## 3-Methoxycatechol sulfate

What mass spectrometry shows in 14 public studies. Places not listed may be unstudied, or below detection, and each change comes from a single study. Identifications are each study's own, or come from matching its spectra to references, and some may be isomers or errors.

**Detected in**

- blood plasma (Homo sapiens): 9 studies
- urine (Homo sapiens): 2 studies
- blood serum (Homo sapiens): 1 study
- blood serum (Homo sapiens with Plasmodium falciparum): 1 study
- blood serum (Mus musculus): 1 study
- blood plasma (Mus musculus): 1 study
- cecum (Mus musculus with Escherichia coli): 1 study

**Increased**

- luminal contents of the distal small intestine of C57BL/6 mice | amoxicillin vs vehicle | 4.9-fold (n=6)
- luminal contents of the mid small intestine of C57BL/6 mice | amoxicillin vs vehicle | 5-fold (n=6)

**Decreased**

- blood plasma of obese adults vs blood plasma of lean adults without neuropathy | obesity without neuropathy vs lean controls | 2-fold (n=43)
- serum of children | Plasmodium falciparum malaria vs before infection | 2.9-fold (n=99)